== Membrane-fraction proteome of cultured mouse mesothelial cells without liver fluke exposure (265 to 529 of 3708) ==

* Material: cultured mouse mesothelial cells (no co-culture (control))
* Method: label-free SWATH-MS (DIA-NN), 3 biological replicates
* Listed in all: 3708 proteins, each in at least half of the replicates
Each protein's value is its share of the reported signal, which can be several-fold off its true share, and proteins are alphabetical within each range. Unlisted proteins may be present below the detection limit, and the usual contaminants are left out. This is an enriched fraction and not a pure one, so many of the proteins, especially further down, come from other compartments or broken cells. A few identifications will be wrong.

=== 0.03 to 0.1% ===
Gene	Usual location
Acad9	mitochondrion
Acadsb	mitochondrion
Acly	cytoplasm and cytosol
Acot10/Acot9	mitochondrion
Acsl5	mitochondrion and endoplasmic reticulum
Acsl6	mitochondrion and peroxisome
Actn4	nucleus and cytoplasm
Actr2	cytoplasm and cytoskeleton
Actr3	cytoplasm and cytoskeleton
Aga	lysosome
Agk	mitochondrion
Aldh6a1	mitochondrion
Ap2a1	cell membrane and membrane
Ap2b1	cell membrane and membrane
Arf2	Golgi
Arf4/Arf5/Arf2	Golgi and membrane
Arl6ip5	endoplasmic reticulum and cell membrane
Arl8a/Arl8b	late endosome membrane and lysosome
Arl8b	late endosome membrane and lysosome
Arpc2	cytoplasm and cytoskeleton
Arpc3	cytoplasm and cytoskeleton
Arpc4	cytoplasm and cytoskeleton
Arpc5	cytoplasm and cytoskeleton
Atad3a	mitochondrion
Atl3	endoplasmic reticulum
Atp1b3	apical cell membrane and basolateral cell membrane
Atp6v0d1	membrane and lysosome
Bclaf1	cytoplasm and nucleus
Bdh1	mitochondrion
Brix1	nucleus and nucleolus
C1qbp	mitochondrion and nucleus
Cald1	
Capzb	cytoplasm and cytoskeleton
Cavin1	membrane and caveola
Cbx5	nucleus and chromosome
Cct2	cytoplasm
Cct3	cytoplasm
Cct4	cytoplasm and melanosome
Cct5	cytoplasm and cytoskeleton
Cct6a	cytoplasm
Cct7	cytoplasm
Cct8	cytoplasm and cytoskeleton
Cdc42	cell membrane and midbody
Ces2c	microsome and endoplasmic reticulum
Cfl1	nucleus and cytoplasm
Cisd2	endoplasmic reticulum and mitochondrion
Colgalt1	endoplasmic reticulum
Coro1b	cytoplasm and cytoskeleton
Creld1	membrane
Creld2	endoplasmic reticulum
Cse1l	cytoplasm and nucleus
Csnk2b	nucleus
Cyb5r3	endoplasmic reticulum and mitochondrion
Cyc1	mitochondrion
Dad1	endoplasmic reticulum
Dbn1	cytoplasm and cell projection
Ddx1	nucleus and cytoplasm
Ddx18	nucleus and nucleolus
Ddx23	
Ddx3x	cell membrane and nucleus
Decr1	mitochondrion
Derl1	endoplasmic reticulum
Dhx15	nucleus and nucleolus
Dhx9	nucleus and nucleoplasm
Dld	mitochondrion and nucleus
Dnaja3	mitochondrion and cytoplasm
Eef1d	nucleus
Eftud2	nucleus
Eif5a	cytoplasm and nucleus
Eif6	cytoplasm and nucleus
Endod1	secreted
Eno1	cytoplasm and cell membrane
Eppk1	cytoplasm and cytoskeleton
Ero1a	endoplasmic reticulum and Golgi
Erp29	endoplasmic reticulum and melanosome
Erp44	endoplasmic reticulum
Esyt1	endoplasmic reticulum and cell membrane
Faf2	cytoplasm and lipid droplet
Fdx1	mitochondrion
Fdxr	mitochondrion
Fkbp2	endoplasmic reticulum
Flna	cytoplasm and cell cortex
Gcdh	mitochondrion
Glg1	cell membrane and Golgi
Gls	mitochondrion and cytoplasm
Gnai3	cytoplasm and cell membrane
Gnas	cell membrane
Gosr2	Golgi and endoplasmic reticulum
Gpx8	membrane
Gtpbp4	nucleus and nucleolus
H2ac20/Hist2h2aa1	nucleus and chromosome
Hadh	mitochondrion and nucleus
Hibadh	mitochondrion
Hnrnpa0	nucleus
Hnrnpf	nucleus and nucleoplasm
Hnrnpl	nucleus and nucleoplasm
Hnrnpr	
Hsd17b12	endoplasmic reticulum
Hsp90aa1	nucleus and cytoplasm
Iars2	mitochondrion
Idh3g	mitochondrion
Iscu	mitochondrion
Ivd	mitochondrion
Khdrbs1	nucleus and cytoplasm
Khsrp	nucleus and cytoplasm
Lamb1	secreted and extracellular space
Lgals3	cytoplasm and nucleus
Lgmn	lysosome
Lonp1	mitochondrion
Lyrm4	mitochondrion and nucleus
Mix23	
Mlec	endoplasmic reticulum
Mrm3	mitochondrion
Msn	cell membrane and cytoplasm
Myh14	
Myo1c	cytoplasm and nucleus
Ncam1	cell membrane
Ncln	endoplasmic reticulum
Ncstn	membrane and cytoplasmic vesicle membrane
Ndufa4	mitochondrion
Nenf	secreted and extracellular space
Nfs1	mitochondrion
Nfu1	mitochondrion and cytoplasm
Nipsnap1	mitochondrion
Nomo1	endoplasmic reticulum
Nono	nucleus and nucleolus
Nop56	nucleus and nucleolus
Nop58	nucleus and nucleolus
Npm3	nucleus and nucleolus
Nras/Kras/Hras	cell membrane and Golgi
Nsdhl	endoplasmic reticulum and lipid droplet
Nucb2	cytoplasm and perikaryon
Nudt21	nucleus and cytoplasm
Nup107	nucleus and nuclear pore complex
Nup133	nucleus and nuclear pore complex
Nup160	nucleus and nuclear pore complex
Nup205	
Nup54	nucleus and nuclear pore complex
Nup93	nucleus and nuclear pore complex
P4ha1	endoplasmic reticulum
Pafah1b1	cytoplasm and cytoskeleton
Pc	mitochondrion
Pcbp1	nucleus and cytoplasm
Pcca	mitochondrion
Pccb	mitochondrion
Pcyox1	lysosome
Pdha1	mitochondrion
Pdhb	mitochondrion
Pgk1	cytoplasm and cytosol
Pitrm1	mitochondrion
Pkm	cytoplasm and nucleus
Pmpca	mitochondrion
Por	endoplasmic reticulum
Ppif	mitochondrion
Praf2	endosome membrane
Prpf19	nucleus and nucleoplasm
Prpf8	nucleus
Psma7	cytoplasm and nucleus
Psmc2	cytoplasm
Ptbp1	nucleus
Rab18	endoplasmic reticulum and Golgi
Rab21	endoplasmic reticulum and Golgi
Rab2a	endoplasmic reticulum and melanosome
Rab8b	cell membrane and cytoplasmic vesicle
Rack1	cell membrane and cytoplasm
Raly	nucleus
Rbbp7	nucleus
Rbm39	nucleus
Rhoc/Rhoa	cell membrane and cleavage furrow
Rhog	cell membrane
Rpl10	cytoplasm
Rpl17	cytoplasm
Rpl18a	cytoplasm
Rpl23	cytoplasm
Rpl24	cytoplasm
Rpl28	cytoplasm
Rpl30	cytoplasm
Rpl36	cytoplasm and cytosol
Rpl39	cytoplasm
Rplp2	
Rps10	cytoplasm and nucleus
Rps12	nucleus and nucleolus
Rps15	cytoplasm
Rps19	cytoplasm and nucleus
Rps20	cytoplasm
Rps21	cytoplasm and cytosol
Rps7	cytoplasm and cytoskeleton
Rtcb	nucleus and cytoplasm
Rtn4	endoplasmic reticulum and cell membrane
Sarnp	nucleus
Sccpdh	
Sdhd	mitochondrion
Sec11a	endoplasmic reticulum
Sec22b	endoplasmic reticulum and Golgi
Sec61b	endoplasmic reticulum
Sepsecs	cytoplasm
Septin7	cytoplasm and chromosome
Sf3a3	nucleus
Sf3b1	nucleus
Sf3b2	nucleus
Sf3b3	nucleus
Sfpq	nucleus and cytoplasm
Slc25a12	mitochondrion
Slc3a2	apical cell membrane and cell membrane
Slc7a5	apical cell membrane and cell membrane
Snrnp200	nucleus
Snrpa1	nucleus
Snrpd1	cytoplasm and cytosol
Snu13	nucleus and nucleolus
Snw1	nucleus
Snx3	early endosome and cytoplasmic vesicle
Spcs3	endoplasmic reticulum
Spryd4	
Sptan1	cytoplasm and cytoskeleton
Sptbn1	cytoplasm and cytoskeleton
Sqle	microsome membrane and endoplasmic reticulum
Srrt	nucleus and nucleoplasm
Srsf6	nucleus
Ssr4	endoplasmic reticulum
Stx12	endosome membrane and Golgi
Suclg2	mitochondrion
Sumo1	nucleus and cytoplasm
Surf4	endoplasmic reticulum and Golgi
Tagln2	
Tardbp	nucleus and cytoplasm
Tecr	endoplasmic reticulum
Tfrc	cell membrane and melanosome
Timm13	mitochondrion
Tkt	
Tmco1	endoplasmic reticulum and Golgi
Tmed10	endoplasmic reticulum and Golgi
Tmed2	cytoplasmic vesicle membrane and cytoplasmic vesicle
Tmed9	endoplasmic reticulum and Golgi
Tmem263	membrane
Tmlhe	mitochondrion
Tmx1	endoplasmic reticulum and mitochondrion
Tmx3	endoplasmic reticulum
Tomm20	mitochondrion
Tomm40	mitochondrion
Tomm70	mitochondrion
Tpd52l2	
Tpp1	lysosome and melanosome
Tpt1	cytoplasm
transcript=augustus_masked-scaffold10x_269_pilon-processed-gene-0.18-mRNA-1	
transcript=augustus_masked-scaffold10x_99_pilon-processed-gene-0.207-mRNA-1	
transcript=maker-scaffold10x_1074_pilon-snap-gene-0.107-mRNA-1	
transcript=maker-scaffold10x_43_pilon-augustus-gene-0.69-mRNA-1	
transcript=maker-scaffold10x_71_pilon-snap-gene-0.99-mRNA-1	
transcript=maker-scaffold10x_841_pilon-snap-gene-0.63-mRNA-1	
Trim28	nucleus
Tspan3	membrane
Txn	nucleus and cytoplasm
Txnrd1	cytoplasm
U2af1	nucleus
Uggt1	endoplasmic reticulum
Ugt1a6	microsome and endoplasmic reticulum
Uqcrc2	mitochondrion
Uqcrfs1	mitochondrion
Vapa	endoplasmic reticulum and cell membrane
Vapb	endoplasmic reticulum
Vcp	cytoplasm and cytosol
Vdac3	mitochondrion and membrane
Ybx1	cytoplasm and nucleus
Ywhae	nucleus and cytoplasm
Zmpste24	endoplasmic reticulum and nucleus